**MYO1B, Uncharacterized protein in Gallus gallus [F1NTJ5]**

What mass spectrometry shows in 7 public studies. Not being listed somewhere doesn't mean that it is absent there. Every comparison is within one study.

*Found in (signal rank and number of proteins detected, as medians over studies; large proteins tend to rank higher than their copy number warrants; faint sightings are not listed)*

• bursa of Fabricius (Gallus gallus with Reticuloendotheliosis virus) — rank 570 of 5600 (1 study)
• chondrogenic micromass culture — rank 860 of 5900 (1 study)
• embryonic fibroblasts — rank 680 of 2300 (1 study)
• liver — rank 1200 of 5300 (1 study)
• midbrain — rank 2500 of 5800 (1 study)
• brain — rank 2700 of 6300 (1 study)

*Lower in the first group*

• day 15 vs day 1 of chondrogenic culture — chondrogenic micromass cultures from chicken embryonic limb bud chondroprogenitor cells — 1.6-fold (n=3)

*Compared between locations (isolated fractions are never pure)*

• migrasomes (collagen) vs cell body — Gallus gallus embryo cells — 2.7-fold higher (n=3)